## POSTN, Periostin in Bos taurus

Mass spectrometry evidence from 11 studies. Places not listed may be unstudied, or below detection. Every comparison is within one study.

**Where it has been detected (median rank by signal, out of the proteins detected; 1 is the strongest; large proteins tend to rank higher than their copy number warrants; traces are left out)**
rumen epithelium; no. 71 of 3000 (1 study)
anterior pituitary; no. 120 of 3800 (1 study)
kefir (microbial community with Bos taurus); no. 260 of 390 (1 study)
arcuate nucleus; no. 960 of 4300 (1 study)
submandibular gland; no. 1100 of 3100 (1 study)
granulosa cells; no. 1700 of 4100 (1 study)
cumulus cells; no. 1500 of 2100 (1 study)

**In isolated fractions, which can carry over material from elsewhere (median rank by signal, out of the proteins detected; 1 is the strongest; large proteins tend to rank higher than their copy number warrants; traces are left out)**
oviduct, decellularized extracellular matrix; no. 62 of 2500 (1 study)
endometrium, decellularized extracellular matrix; no. 280 of 1900 (1 study)
ovarian medulla, decellularized extracellular matrix; no. 320 of 2200 (1 study)
blood serum, filter-retained particles; no. 220 of 1100 (1 study)
ovarian cortex, decellularized extracellular matrix; no. 370 of 1900 (1 study)
heart, mitochondria; no. 990 of 3500 (1 study)

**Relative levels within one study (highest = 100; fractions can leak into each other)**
oviduct decellularized extracellular matrix 100, ovarian medulla decellularized extracellular matrix 13, endometrium decellularized extracellular matrix 13, ovarian cortex decellularized extracellular matrix 9
oviduct decellularized extracellular matrix 100, ovarian cortex decellularized extracellular matrix 20, ovarian medulla decellularized extracellular matrix 12

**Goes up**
corpus luteum of German Fleckvieh dairy cows | estrous cycle day 8-12 vs day 5-7 | 2.9x (n=8)
corpus luteum of German Fleckvieh dairy cows | estrous cycle day >18 vs day 13-17 (regression) | 12x (n=8)

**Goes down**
anterior pituitary gland of 21-week-old Angus heifer calves | high plane of nutrition vs moderate plane of nutrition | 1.5x (n=12)

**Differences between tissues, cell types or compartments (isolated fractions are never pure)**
Bos taurus decellularized extracellular matrix | endometrium vs oviduct | 6x lower (n=10)